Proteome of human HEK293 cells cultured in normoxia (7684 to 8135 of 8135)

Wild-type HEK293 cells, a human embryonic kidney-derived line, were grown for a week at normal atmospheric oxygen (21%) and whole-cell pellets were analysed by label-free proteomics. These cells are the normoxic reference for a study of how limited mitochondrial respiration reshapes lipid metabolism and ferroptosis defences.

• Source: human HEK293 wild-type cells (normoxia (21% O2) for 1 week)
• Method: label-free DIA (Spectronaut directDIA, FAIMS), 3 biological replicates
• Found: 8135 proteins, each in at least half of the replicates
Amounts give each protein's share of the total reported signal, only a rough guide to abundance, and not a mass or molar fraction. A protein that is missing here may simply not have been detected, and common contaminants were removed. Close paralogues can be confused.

| symbol | protein | abundance (ppm) |
| --- | --- | --- |
| HELB | DNA helicase B | 1.8 |
| ZNF618 | Zinc finger protein 618 | 1.8 |
| PLEKHO2 | Pleckstrin homology domain-containing family O member 2 | 1.8 |
| IFT80 | Intraflagellar transport protein 80 homolog | 1.8 |
| ZHX3 | Zinc fingers and homeoboxes protein 3 | 1.8 |
| TMEM143 | Transmembrane protein 143 | 1.8 |
| ARHGEF17 | Rho guanine nucleotide exchange factor 17 | 1.8 |
| SLC25A42 | Mitochondrial coenzyme A transporter SLC25A42 | 1.8 |
| TUBGCP5 | Gamma-tubulin complex component 5 | 1.8 |
| STK17B | Serine/threonine-protein kinase 17B | 1.8 |
| ZFAND3 | AN1-type zinc finger protein 3 | 1.8 |
| PWWP3A | PWWP domain-containing DNA repair factor 3A | 1.8 |
| SAV1 | Protein salvador homolog 1 | 1.8 |
| NID2 | Nidogen-2 | 1.8 |
| GLI3 | Transcriptional activator GLI3 | 1.8 |
| CRCP | DNA-directed RNA polymerase III subunit RPC9 | 1.8 |
| ITGB3BP | Centromere protein R | 1.8 |
| TMEM242 | Transmembrane protein 242 | 1.8 |
| ERCC5 | DNA excision repair protein ERCC-5 | 1.8 |
| NSUN3 | tRNA (cytosine(34)-C(5))-methyltransferase, mitochondrial | 1.8 |
| BAHD1 | Bromo adjacent homology domain-containing 1 protein | 1.8 |
| KIT | Mast/stem cell growth factor receptor Kit | 1.8 |
| RFNG | Beta-1,3-N-acetylglucosaminyltransferase radical fringe | 1.8 |
| HPDL | 4-hydroxyphenylpyruvate dioxygenase-like protein | 1.8 |
| C15orf61 | Uncharacterized protein C15orf61 | 1.8 |
| PXYLP1 | 2-phosphoxylose phosphatase 1 | 1.8 |
| KMT5A | N-lysine methyltransferase KMT5A | 1.8 |
| TMEM208 | Transmembrane protein 208 | 1.8 |
| PITX2 | Pituitary homeobox 2 | 1.8 |
| PLEKHO1 | Pleckstrin homology domain-containing family O member 1 | 1.8 |
| REEP1 | Receptor expression-enhancing protein 1 | 1.8 |
| ZDHHC21 | Palmitoyltransferase ZDHHC21 | 1.8 |
| OSBP2 | Oxysterol-binding protein 2 | 1.8 |
| CLTCL1 | Clathrin heavy chain 2 | 1.8 |
| MPLKIP | M-phase-specific PLK1-interacting protein | 1.7 |
| PNPLA4 | Patatin-like phospholipase domain-containing protein 4 | 1.7 |
| KDM8 | Bifunctional peptidase and arginyl-hydroxylase JMJD5 | 1.7 |
| TUT1 | Speckle targeted PIP5K1A-regulated poly(A) polymerase | 1.7 |
| IFT20 | Intraflagellar transport protein 20 homolog | 1.7 |
| BLTP1 | Bridge-like lipid transfer protein family member 1 | 1.7 |
| SLC30A3 | Probable proton-coupled zinc antiporter SLC30A3 | 1.7 |
| TMCO3 | Transmembrane and coiled-coil domain-containing protein 3 | 1.7 |
| AGFG2 | Arf-GAP domain and FG repeat-containing protein 2 | 1.7 |
| EID2 | EP300-interacting inhibitor of differentiation 2 | 1.7 |
| TFPI | Tissue factor pathway inhibitor | 1.7 |
| PHACTR2 | Phosphatase and actin regulator 2 | 1.7 |
| NDNF | Protein NDNF | 1.7 |
| LIN52 | Protein lin-52 homolog | 1.7 |
| SLC47A1 | Multidrug and toxin extrusion protein 1 | 1.7 |
| LRRC4B | Leucine-rich repeat-containing protein 4B | 1.7 |
| S1PR1 | Sphingosine 1-phosphate receptor 1 | 1.7 |
| ERFE | Erythroferrone | 1.7 |
| KCTD5 | BTB/POZ domain-containing protein KCTD5 | 1.7 |
| TRMT10A | tRNA methyltransferase 10 homolog A | 1.7 |
| GALNT10 | Polypeptide N-acetylgalactosaminyltransferase 10 | 1.7 |
| FERMT1 | Fermitin family homolog 1 | 1.7 |
| FAM174B | Membrane protein FAM174B | 1.7 |
| LYRM1 | LYR motif-containing protein 1 | 1.7 |
| FBXO2 | F-box only protein 2 | 1.7 |
| MYL1 | Myosin light chain 1/3, skeletal muscle isoform | 1.7 |
| SLC66A2 | Solute carrier family 66 member 2 | 1.7 |
| ZNF865 | Zinc finger protein 865 | 1.7 |
| DLX1 | Homeobox protein DLX-1 | 1.7 |
| TYRO3 | Tyrosine-protein kinase receptor TYRO3 | 1.7 |
| LRIG2 | Leucine-rich repeats and immunoglobulin-like domains protein 2 | 1.7 |
| ADGRV1 | Adhesion G-protein coupled receptor V1 | 1.7 |
| TEC | Tyrosine-protein kinase Tec | 1.7 |
| ANO8 | Anoctamin-8 | 1.7 |
| ABCC5 | ATP-binding cassette sub-family C member 5 | 1.7 |
| SNRNP35 | U11/U12 small nuclear ribonucleoprotein 35 kDa protein | 1.7 |
| HOXD11 | Homeobox protein Hox-D11 | 1.7 |
| PDE10A | cAMP and cAMP-inhibited cGMP 3',5'-cyclic phosphodiesterase 10A | 1.7 |
| OSMR | Oncostatin-M-specific receptor subunit beta | 1.7 |
| TRAF4 | TNF receptor-associated factor 4 | 1.7 |
| DENND1A | DENN domain-containing protein 1A | 1.6 |
| RABEPK | Rab9 effector protein with kelch motifs | 1.6 |
| VAV3 | Guanine nucleotide exchange factor VAV3 | 1.6 |
| FAT4 | Protocadherin Fat 4 | 1.6 |
| SEMA3D | Semaphorin-3D | 1.6 |
| IFFO1 | Non-homologous end joining factor IFFO1 | 1.6 |
| POLR1H | DNA-directed RNA polymerase I subunit RPA12 | 1.6 |
| LCOR | Ligand-dependent corepressor | 1.6 |
| RNF121 | E3 ubiquitin ligase RNF121 | 1.6 |
| SYDE1 | Rho GTPase-activating protein SYDE1 | 1.6 |
| MDGA1 | MAM domain-containing glycosylphosphatidylinositol anchor protein 1 | 1.6 |
| TRMT13 | tRNA:m(4)X modification enzyme TRM13 homolog | 1.6 |
| SCMH1 | Polycomb protein SCMH1 | 1.6 |
| TMEM231 | Transmembrane protein 231 | 1.6 |
| EPG5 | Ectopic P granules protein 5 homolog | 1.6 |
| POMT2 | Protein O-mannosyl-transferase 2 | 1.6 |
| ARV1 | Protein ARV1 | 1.6 |
| TTC3 | E3 ubiquitin-protein ligase TTC3 | 1.6 |
| TFDP2 | Transcription factor Dp-2 | 1.6 |
| PRAG1 | Inactive tyrosine-protein kinase PRAG1 | 1.6 |
| TNRC6C | Trinucleotide repeat-containing gene 6C protein | 1.6 |
| DEAF1 | Deformed epidermal autoregulatory factor 1 homolog | 1.6 |
| ANKH | Mineralization regulator ANKH | 1.6 |
| LRRC14 | Leucine-rich repeat-containing protein 14 | 1.6 |
| CXCL16 | C-X-C motif chemokine 16 | 1.6 |
| RASEF | Ras and EF-hand domain-containing protein | 1.6 |
| SEC14L1 | SEC14-like protein 1 | 1.6 |
| EGFL7 | Epidermal growth factor-like protein 7 | 1.6 |
| LRRC20 | Leucine-rich repeat-containing protein 20 | 1.6 |
| GUCY1A1 | Guanylate cyclase soluble subunit alpha-1 | 1.6 |
| SENP5 | Sentrin-specific protease 5 | 1.6 |
| MAP3K1 | Mitogen-activated protein kinase kinase kinase 1 | 1.6 |
| SEC22A | Vesicle-trafficking protein SEC22a | 1.6 |
| ZNF524 | Zinc finger protein 524 | 1.6 |
| FERRY3 | Ferry endosomal RAB5 effector complex subunit 3 | 1.6 |
| LRP12 | Low-density lipoprotein receptor-related protein 12 | 1.6 |
| GZF1 | GDNF-inducible zinc finger protein 1 | 1.6 |
| ZFP36L2 | mRNA decay activator protein ZFP36L2 | 1.6 |
| CASP9 | Caspase-9 | 1.6 |
| TBL1X | F-box-like/WD repeat-containing protein TBL1X | 1.6 |
| USP38 | Ubiquitin carboxyl-terminal hydrolase 38 | 1.6 |
| NOL4L | Nucleolar protein 4-like | 1.6 |
| SHARPIN | Sharpin | 1.6 |
| TMEM98 | Transmembrane protein 98 | 1.6 |
| LSM10 | U7 snRNA-associated Sm-like protein LSm10 | 1.6 |
| SCML1 | Sex comb on midleg-like protein 1 | 1.6 |
| RFXANK | DNA-binding protein RFXANK | 1.6 |
| WWP1 | NEDD4-like E3 ubiquitin-protein ligase WWP1 | 1.6 |
| COL21A1 | Collagen alpha-1(XXI) chain | 1.6 |
| ZNF280D | Zinc finger protein 280D | 1.6 |
| LPAR2 | Lysophosphatidic acid receptor 2 | 1.5 |
| AXIN1 | Axin-1 | 1.5 |
| KLHL36 | Kelch-like protein 36 | 1.5 |
| FBH1 | F-box DNA helicase 1 | 1.5 |
| GPRIN3 | G protein-regulated inducer of neurite outgrowth 3 | 1.5 |
| GAS2L3 | GAS2-like protein 3 | 1.5 |
| INSIG1 | Insulin-induced gene 1 protein | 1.5 |
| ACVR2A | Activin receptor type-2A | 1.5 |
| EXO1 | Exonuclease 1 | 1.5 |
| DGKH | Diacylglycerol kinase eta | 1.5 |
| RNF150 | RING finger protein 150 | 1.5 |
| JMJD4 | 2-oxoglutarate and iron-dependent oxygenase JMJD4 | 1.5 |
| MLKL | Mixed lineage kinase domain-like protein | 1.5 |
| SCNM1 | Sodium channel modifier 1 | 1.5 |
| KDELR2 | ER lumen protein-retaining receptor 2 | 1.5 |
| CGREF1 | Cell growth regulator with EF hand domain protein 1 | 1.5 |
| RNF139 | E3 ubiquitin-protein ligase RNF139 | 1.5 |
| MROH1 | Maestro heat-like repeat-containing protein family member 1 | 1.5 |
| SPRTN | DNA-dependent metalloprotease SPRTN | 1.5 |
| ZNF654 | Zinc finger protein 654 | 1.5 |
| NPDC1 | Neural proliferation differentiation and control protein 1 | 1.5 |
| WDR19 | WD repeat-containing protein 19 | 1.5 |
| ZNF829 | Zinc finger protein 829 | 1.5 |
| SLC9A8 | Sodium/hydrogen exchanger 8 | 1.5 |
| TIGD2 | Tigger transposable element-derived protein 2 | 1.5 |
| ZFAND2B | AN1-type zinc finger protein 2B | 1.5 |
| R3HDM2 | R3H domain-containing protein 2 | 1.5 |
| CRABP1 | Cellular retinoic acid-binding protein 1 | 1.5 |
| MKNK1 | MAP kinase-interacting serine/threonine-protein kinase 1 | 1.5 |
| MAPKAPK5 | MAP kinase-activated protein kinase 5 | 1.5 |
| PRKCQ | Protein kinase C theta type | 1.5 |
| RNF6 | E3 ubiquitin-protein ligase RNF6 | 1.5 |
| TMEM102 | Transmembrane protein 102 | 1.5 |
| YPEL5 | Protein yippee-like 5 | 1.5 |
| CEP68 | Centrosomal protein of 68 kDa | 1.5 |
| QSOX1 | Sulfhydryl oxidase 1 | 1.5 |
| VNN1 | Pantetheinase | 1.5 |
| MTMR4 | Phosphatidylinositol-3,5-bisphosphate 3-phosphatase MTMR4 | 1.5 |
| FBXO4 | F-box only protein 4 | 1.5 |
| FIS1 | Mitochondrial fission 1 protein | 1.5 |
| FBXO5 | F-box only protein 5 | 1.4 |
| SZT2 | KICSTOR complex protein SZT2 | 1.4 |
| SDC4 | Syndecan-4 | 1.4 |
| TNFRSF11A | Tumor necrosis factor receptor superfamily member 11A | 1.4 |
| LNX1 | E3 ubiquitin-protein ligase LNX | 1.4 |
| USP25 | Ubiquitin carboxyl-terminal hydrolase 25 | 1.4 |
| LGALS7 | Galectin-7 | 1.4 |
| GPANK1 | G patch domain and ankyrin repeat-containing protein 1 | 1.4 |
| MAP7D2 | MAP7 domain-containing protein 2 | 1.4 |
| FKBPL | FK506-binding protein-like | 1.4 |
| HMBOX1 | Homeobox-containing protein 1 | 1.4 |
| B4GALNT3 | Beta-1,4-N-acetylgalactosaminyltransferase 3 | 1.4 |
| DENND2C | DENN domain-containing protein 2C | 1.4 |
| E2F7 | Transcription factor E2F7 | 1.4 |
| CSPG4 | Chondroitin sulfate proteoglycan 4 | 1.4 |
| RASSF5 | Ras association domain-containing protein 5 | 1.4 |
| UBL3 | Ubiquitin-like protein 3 | 1.4 |
| STON2 | Stonin-2 | 1.4 |
| ADGRL1 | Adhesion G protein-coupled receptor L1 | 1.4 |
| GEN1 | Flap endonuclease GEN homolog 1 | 1.4 |
| CCDC61 | Centrosomal protein CCDC61 | 1.4 |
| LAMB3 | Laminin subunit beta-3 | 1.4 |
| MFSD9 | Major facilitator superfamily domain-containing protein 9 | 1.4 |
| CMTR2 | Cap-specific mRNA (nucleoside-2'-O-)-methyltransferase 2 | 1.4 |
| FAM171B | Protein FAM171B | 1.4 |
| ARHGEF26 | Rho guanine nucleotide exchange factor 26 | 1.4 |
| KCTD6 | BTB/POZ domain-containing protein KCTD6 | 1.4 |
| TRPM4 | Transient receptor potential cation channel subfamily M member 4 | 1.4 |
| SLC25A38 | Mitochondrial glycine transporter | 1.4 |
| CD82 | CD82 antigen | 1.4 |
| MAGED4 | Melanoma-associated antigen D4 | 1.4 |
| RARA | Retinoic acid receptor alpha | 1.4 |
| PDPN | Podoplanin | 1.4 |
| ZNF268 | Zinc finger protein 268 | 1.4 |
| UBE2F | NEDD8-conjugating enzyme UBE2F | 1.3 |
| ARRB1 | Beta-arrestin-1 | 1.3 |
| KLHL25 | Kelch-like protein 25 | 1.3 |
| TMCC1 | Transmembrane and coiled-coil domains protein 1 | 1.3 |
| LRP4 | Low-density lipoprotein receptor-related protein 4 | 1.3 |
| TRPM7 | Transient receptor potential cation channel subfamily M member 7 | 1.3 |
| MAOB | Amine oxidase [flavin-containing] B | 1.3 |
| CARD11 | Caspase recruitment domain-containing protein 11 | 1.3 |
| KLHL26 | Kelch-like protein 26 | 1.3 |
| PEX7 | Peroxisomal targeting signal 2 receptor | 1.3 |
| ZC3H3 | Zinc finger CCCH domain-containing protein 3 | 1.3 |
| SLC27A6 | Long-chain fatty acid transport protein 6 | 1.3 |
| ABCA2 | ATP-binding cassette sub-family A member 2 | 1.3 |
| BAHCC1 | BAH and coiled-coil domain-containing protein 1 | 1.3 |
| MINDY2 | Ubiquitin carboxyl-terminal hydrolase MINDY-2 | 1.3 |
| RAB11FIP2 | Rab11 family-interacting protein 2 | 1.3 |
| RBAK | RB-associated KRAB zinc finger protein | 1.3 |
| ZNF250 | Zinc finger protein 250 | 1.3 |
| SUSD1 | Sushi domain-containing protein 1 | 1.3 |
| PLCD1 | 1-phosphatidylinositol 4,5-bisphosphate phosphodiesterase delta-1 | 1.3 |
| KIF13A | Kinesin-like protein KIF13A | 1.3 |
| ACSS3 | Acyl-CoA synthetase short-chain family member 3, mitochondrial | 1.3 |
| PROSER1 | Proline and serine-rich protein 1 | 1.3 |
| ZNF655 | Zinc finger protein 655 | 1.3 |
| NLGN2 | Neuroligin-2 | 1.3 |
| ZEB1 | Zinc finger E-box-binding homeobox 1 | 1.3 |
| ATXN7 | Ataxin-7 | 1.3 |
| NAPB | Beta-soluble NSF attachment protein | 1.3 |
| SALL3 | Sal-like protein 3 | 1.3 |
| ADAT2 | tRNA-specific adenosine deaminase 2 | 1.3 |
| ZNF615 | Zinc finger protein 615 | 1.3 |
| ATP5IF1 | ATPase inhibitor, mitochondrial | 1.3 |
| ZNF205 | Transcriptional repressor RHIT | 1.3 |
| RAP1GAP2 | Rap1 GTPase-activating protein 2 | 1.3 |
| HOXD4 | Homeobox protein Hox-D4 | 1.3 |
| LRRC8B | Volume-regulated anion channel subunit LRRC8B | 1.3 |
| SMTN | Smoothelin | 1.3 |
| TPST1 | Protein-tyrosine sulfotransferase 1 | 1.3 |
| MAPK12 | Mitogen-activated protein kinase 12 | 1.3 |
| RPS6KA4 | Ribosomal protein S6 kinase alpha-4 | 1.3 |
| SYTL1 | Synaptotagmin-like protein 1 | 1.3 |
| TCF3 | Transcription factor E2-alpha | 1.2 |
| ZNF417 | Zinc finger protein 417 | 1.2 |
| CEBPZOS | Protein CEBPZOS | 1.2 |
| TNFRSF1A | Tumor necrosis factor receptor superfamily member 1A | 1.2 |
| ELP5 | Elongator complex protein 5 | 1.2 |
| ZNF286A | Zinc finger protein 286A | 1.2 |
| ECM1 | Extracellular matrix protein 1 | 1.2 |
| ARHGAP28 | Rho GTPase-activating protein 28 | 1.2 |
| NOL3 | Nucleolar protein 3 | 1.2 |
| DPYD | Dihydropyrimidine dehydrogenase [NADP(+)] | 1.2 |
| SKIL | Ski-like protein | 1.2 |
| MLX | Max-like protein X | 1.2 |
| ERICH1 | Glutamate-rich protein 1 | 1.2 |
| NEIL1 | Endonuclease 8-like 1 | 1.2 |
| CHN1 | N-chimaerin | 1.2 |
| RFX3 | Transcription factor RFX3 | 1.2 |
| GLS2 | Glutaminase liver isoform, mitochondrial | 1.2 |
| CAPG | Macrophage-capping protein | 1.2 |
| ZNF324 | Zinc finger protein 324A | 1.2 |
| MID2 | Probable E3 ubiquitin-protein ligase MID2 | 1.2 |
| TMEM39A | Transmembrane protein 39A | 1.2 |
| DTX3 | Probable E3 ubiquitin-protein ligase DTX3 | 1.2 |
| SMPD2 | Sphingomyelin phosphodiesterase 2 | 1.2 |
| TRPC4AP | Short transient receptor potential channel 4-associated protein | 1.2 |
| CTTNBP2 | Cortactin-binding protein 2 | 1.2 |
| MIER2 | Mesoderm induction early response protein 2 | 1.2 |
| PCGF3 | Polycomb group RING finger protein 3 | 1.2 |
| TMEM161B | Transmembrane protein 161B | 1.2 |
| FZR1 | Fizzy-related protein homolog | 1.2 |
| EIF4E3 | Eukaryotic translation initiation factor 4E type 3 | 1.2 |
| NAGPA | N-acetylglucosamine-1-phosphodiester alpha-N-acetylglucosaminidase | 1.2 |
| CAPN15 | Calpain-15 | 1.2 |
| OSBPL7 | Oxysterol-binding protein-related protein 7 | 1.2 |
| FLRT3 | Leucine-rich repeat transmembrane protein FLRT3 | 1.2 |
| PRXL2B | Prostamide/prostaglandin F synthase | 1.2 |
| HABP4 | Intracellular hyaluronan-binding protein 4 | 1.2 |
| TBX2 | T-box transcription factor TBX2 | 1.2 |
| ARAP3 | Arf-GAP with Rho-GAP domain, ANK repeat and PH domain-containing protein 3 | 1.2 |
| CNN1 | Calponin-1 | 1.2 |
| SPON1 | Spondin-1 | 1.2 |
| SNX33 | Sorting nexin-33 | 1.2 |
| PALB2 | Partner and localizer of BRCA2 | 1.2 |
| OGFOD2 | 2-oxoglutarate and iron-dependent oxygenase domain-containing protein 2 | 1.2 |
| FAM193A | Protein FAM193A | 1.2 |
| TSHZ3 | Teashirt homolog 3 | 1.2 |
| TIMP2 | Metalloproteinase inhibitor 2 | 1.2 |
| MED13L | Mediator of RNA polymerase II transcription subunit 13-like | 1.2 |
| SERGEF | Secretion-regulating guanine nucleotide exchange factor | 1.2 |
| DZIP3 | E3 ubiquitin-protein ligase DZIP3 | 1.1 |
| SLC30A4 | Probable proton-coupled zinc antiporter SLC30A4 | 1.1 |
| MICAL2 | [F-actin]-monooxygenase MICAL2 | 1.1 |
| TNFAIP1 | BTB/POZ domain-containing adapter for CUL3-mediated RhoA degradation protein 2 | 1.1 |
| SULF2 | Extracellular sulfatase Sulf-2 | 1.1 |
| NPNT | Nephronectin | 1.1 |
| AP4E1 | AP-4 complex subunit epsilon-1 | 1.1 |
| ARMCX1 | Armadillo repeat-containing X-linked protein 1 | 1.1 |
| TBC1D12 | TBC1 domain family member 12 | 1.1 |
| SLAIN1 | SLAIN motif-containing protein 1 | 1.1 |
| RMDN2 | Regulator of microtubule dynamics protein 2 | 1.1 |
| SRGAP1 | SLIT-ROBO Rho GTPase-activating protein 1 | 1.1 |
| FAM50B | Protein FAM50B | 1.1 |
| MEX3A | RNA-binding protein MEX3A | 1.1 |
| RFX7 | DNA-binding protein RFX7 | 1.1 |
| TCTN1 | Tectonic-1 | 1.1 |
| ZNF503 | Zinc finger protein 503 | 1.1 |
| DCAF6 | DDB1- and CUL4-associated factor 6 | 1.1 |
| GPM6B | Neuronal membrane glycoprotein M6-b | 1.1 |
| CFAP97 | Cilia- and flagella-associated protein 97 | 1.1 |
| SYNPO | Synaptopodin | 1.1 |
| CHFR | E3 ubiquitin-protein ligase CHFR | 1.1 |
| RHOQ | Rho-related GTP-binding protein RhoQ | 1.1 |
| TMEM243 | Transmembrane protein 243 | 1.1 |
| HOOK2 | Protein Hook homolog 2 | 1.1 |
| DNAAF2 | Protein kintoun | 1.1 |
| SCLT1 | Sodium channel and clathrin linker 1 | 1.1 |
| SPIN2A/SPIN2B | Spindlin-2A | 1.1 |
| CYP2J2 | Cytochrome P450 2J2 | 1.1 |
| PLAT | Tissue-type plasminogen activator | 1 |
| RNF10 | E3 ubiquitin-protein ligase RNF10 | 1 |
| LTBP3 | Latent-transforming growth factor beta-binding protein 3 | 1 |
| MMADHC | Cobalamin trafficking protein CblD | 1 |
| KBTBD4 | Kelch repeat and BTB domain-containing protein 4 | 1 |
| GLRX2 | Glutaredoxin-2, mitochondrial | 1 |
| PLXNA4 | Plexin-A4 | 1 |
| PRMT9 | Protein arginine N-methyltransferase 9 | 1 |
| CDON | Cell adhesion molecule-related/down-regulated by oncogenes | 1 |
| REV1 | DNA repair protein REV1 | 1 |
| MCF2L | Guanine nucleotide exchange factor DBS | 1 |
| RNF168 | E3 ubiquitin-protein ligase RNF168 | 1 |
| MGAT4A | Alpha-1,3-mannosyl-glycoprotein 4-beta-N-acetylglucosaminyltransferase A | 0.99 |
| ENTPD6 | Ectonucleoside triphosphate diphosphohydrolase 6 | 0.99 |
| FBXL17 | F-box/LRR-repeat protein 17 | 0.98 |
| RAB9B | Ras-related protein Rab-9B | 0.98 |
| LGR5 | Leucine-rich repeat-containing G-protein coupled receptor 5 | 0.98 |
| ENTREP3 | Protein ENTREP3 | 0.97 |
| KDM6B | Lysine-specific demethylase 6B | 0.97 |
| CDC25B | M-phase inducer phosphatase 2 | 0.96 |
| RINL | Ras and Rab interactor-like protein | 0.96 |
| CRYBG3 | Very large A-kinase anchor protein | 0.95 |
| CREB5 | Cyclic AMP-responsive element-binding protein 5 | 0.95 |
| SH3RF1 | E3 ubiquitin-protein ligase SH3RF1 | 0.95 |
| ASB1 | Ankyrin repeat and SOCS box protein 1 | 0.95 |
| RAD9A | Cell cycle checkpoint control protein RAD9A | 0.94 |
| TANK | TRAF family member-associated NF-kappa-B activator | 0.93 |
| SULT1A3/SULT1A4 | Sulfotransferase 1A3 | 0.93 |
| PAIP2 | Polyadenylate-binding protein-interacting protein 2 | 0.93 |
| ARHGAP39 | Rho GTPase-activating protein 39 | 0.92 |
| DPH7 | Diphthine methyltransferase | 0.91 |
| CEP152 | Centrosomal protein of 152 kDa | 0.91 |
| AMD1 | S-adenosylmethionine decarboxylase proenzyme | 0.91 |
| TRAK1 | Trafficking kinesin-binding protein 1 | 0.9 |
| CCDC57 | Coiled-coil domain-containing protein 57 | 0.9 |
| ZNF358 | Zinc finger protein 358 | 0.9 |
| KREMEN1 | Kremen protein 1 | 0.9 |
| STIL | SCL-interrupting locus protein | 0.9 |
| TRAPPC2/TRAPPC2B | Trafficking protein particle complex subunit 2 | 0.89 |
| MOCOS | Molybdenum cofactor sulfurase | 0.89 |
| ILDR2 | Immunoglobulin-like domain-containing receptor 2 | 0.89 |
| PARVB | Beta-parvin | 0.88 |
| NOVA2 | RNA-binding protein Nova-2 | 0.87 |
| MLXIP | MLX-interacting protein | 0.86 |
| RCHY1 | RING finger and CHY zinc finger domain-containing protein 1 | 0.86 |
| ZNF850 | Zinc finger protein 850 | 0.85 |
| NFIL3 | Nuclear factor interleukin-3-regulated protein | 0.85 |
| ZCCHC14 | Zinc finger CCHC domain-containing protein 14 | 0.85 |
| CLK1 | Dual specificity protein kinase CLK1 | 0.85 |
| AZI2 | 5-azacytidine-induced protein 2 | 0.82 |
| MAP1A | Microtubule-associated protein 1A | 0.82 |
| MCRIP2 | MAPK regulated corepressor interacting protein 2 | 0.82 |
| ERCC8 | DNA excision repair protein ERCC-8 | 0.82 |
| USP31 | Ubiquitin carboxyl-terminal hydrolase 31 | 0.81 |
| ANKRD39 | Ankyrin repeat domain-containing protein 39 | 0.81 |
| CA12 | Carbonic anhydrase 12 | 0.81 |
| PRIMPOL | DNA-directed primase/polymerase protein | 0.8 |
| CBFA2T3 | Protein CBFA2T3 | 0.8 |
| SIK3 | Serine/threonine-protein kinase SIK3 | 0.79 |
| AEN | Apoptosis-enhancing nuclease | 0.79 |
| ELL2 | RNA polymerase II elongation factor ELL2 | 0.79 |
| ACOT4 | Peroxisomal succinyl-coenzyme A thioesterase | 0.79 |
| RAD51D | DNA repair protein RAD51 homolog 4 | 0.79 |
| ZNF525 | Zinc finger protein 525 | 0.78 |
| PPP1R15B | Protein phosphatase 1 regulatory subunit 15B | 0.78 |
| FBN1 | Fibrillin-1 | 0.78 |
| FANCF | Fanconi anemia group F protein | 0.77 |
| CEP72 | Centrosomal protein of 72 kDa | 0.77 |
| PRPF40B | Pre-mRNA-processing factor 40 homolog B | 0.77 |
| PNPLA2 | Patatin-like phospholipase domain-containing protein 2 | 0.77 |
| ZSCAN29 | Zinc finger and SCAN domain-containing protein 29 | 0.76 |
| CCDC126 | Coiled-coil domain-containing protein 126 | 0.76 |
| POLQ | DNA polymerase theta | 0.76 |
| NAT1 | Arylamine N-acetyltransferase 1 | 0.75 |
| SOBP | Sine oculis-binding protein homolog | 0.74 |
| NGFR | Tumor necrosis factor receptor superfamily member 16 | 0.74 |
| JADE2 | E3 ubiquitin-protein ligase Jade-2 | 0.74 |
| CGRRF1 | Cell growth regulator with RING finger domain protein 1 | 0.74 |
| CEP95 | Centrosomal protein of 95 kDa | 0.74 |
| ZSCAN20 | Zinc finger and SCAN domain-containing protein 20 | 0.73 |
| SNAPC3 | snRNA-activating protein complex subunit 3 | 0.72 |
| TAF4B | Transcription initiation factor TFIID subunit 4B | 0.71 |
| ZNF3 | Zinc finger protein 3 | 0.71 |
| C15orf39 | Uncharacterized protein C15orf39 | 0.71 |
| AHI1 | Jouberin | 0.71 |
| CALHM2 | Calcium homeostasis modulator protein 2 | 0.71 |
| ASTE1 | Single-strand DNA endonuclease ASTE1 | 0.7 |
| SPRY4 | Protein sprouty homolog 4 | 0.7 |
| KIAA0319 | Dyslexia-associated protein KIAA0319 | 0.7 |
| KLRG2 | Killer cell lectin-like receptor subfamily G member 2 | 0.7 |
| FKBP1B | Peptidyl-prolyl cis-trans isomerase FKBP1B | 0.67 |
| B9D1 | B9 domain-containing protein 1 | 0.67 |
| CDKN1B | Cyclin-dependent kinase inhibitor 1B | 0.67 |
| ASB7 | Ankyrin repeat and SOCS box protein 7 | 0.66 |
| PPRC1 | Peroxisome proliferator-activated receptor gamma coactivator-related protein 1 | 0.66 |
| ZNF581 | Zinc finger protein 581 | 0.65 |
| MSANTD2 | Myb/SANT-like DNA-binding domain-containing protein 2 | 0.64 |
| MPHOSPH9 | M-phase phosphoprotein 9 | 0.64 |
| CNST | Consortin | 0.63 |
| ZNF569 | Zinc finger protein 569 | 0.63 |
| PRRG1 | Transmembrane gamma-carboxyglutamic acid protein 1 | 0.62 |
| TEAD4 | Transcriptional enhancer factor TEF-3 | 0.59 |
| DMWD | Dystrophia myotonica WD repeat-containing protein | 0.58 |
| FKTN | Ribitol-5-phosphate transferase FKTN | 0.58 |
| FADS3 | Fatty acid desaturase 3 | 0.57 |
| DGKD | Diacylglycerol kinase delta | 0.57 |
| ENTPD7 | Ectonucleoside triphosphate diphosphohydrolase 7 | 0.56 |
| GAP43 | Neuromodulin | 0.55 |
| EXPH5 | Exophilin-5 | 0.55 |
| SLC44A5 | Choline transporter-like protein 5 | 0.55 |
| FLT4 | Vascular endothelial growth factor receptor 3 | 0.55 |
| PSMC3IP | Homologous-pairing protein 2 homolog | 0.54 |
| WTIP | Wilms tumor protein 1-interacting protein | 0.53 |
| ZNF511 | Zinc finger protein 511 | 0.53 |
| BMP3 | Bone morphogenetic protein 3 | 0.52 |
| GRAMD1B | Protein Aster-B | 0.5 |
| ST3GAL4 | CMP-N-acetylneuraminate-beta-galactosamide-alpha-2,3-sialyltransferase 4 | 0.48 |
| PAPLN | Papilin | 0.48 |
| DCLRE1B | 5' exonuclease Apollo | 0.47 |
| NRIP1 | Nuclear receptor-interacting protein 1 | 0.47 |
| FZD3 | Frizzled-3 | 0.46 |
| JAK2 | Tyrosine-protein kinase JAK2 | 0.45 |
| CCDC82 | Coiled-coil domain-containing protein 82 | 0.44 |
| ZSCAN12 | Zinc finger and SCAN domain-containing protein 12 | 0.43 |
| WBP1L | WW domain binding protein 1-like | 0.41 |
| SEL1L3 | Protein sel-1 homolog 3 | 0.41 |
| PLAGL2 | Zinc finger protein PLAGL2 | 0.41 |
| SEMA4G | Semaphorin-4G | 0.35 |
| SEMA5B | Semaphorin-5B | 0.32 |
| ZMAT3 | Zinc finger matrin-type protein 3 | 0.28 |
| DIXDC1 | Dixin | 0.27 |
| TMEM40 | Transmembrane protein 40 | 0.25 |
| TRMT44 | Probable tRNA (uracil-O(2)-)-methyltransferase | 0.24 |
| SARAF | Store-operated calcium entry-associated regulatory factor | 0.23 |
| SPRY2 | Protein sprouty homolog 2 | 0.21 |
| STARD13 | StAR-related lipid transfer protein 13 | 0.2 |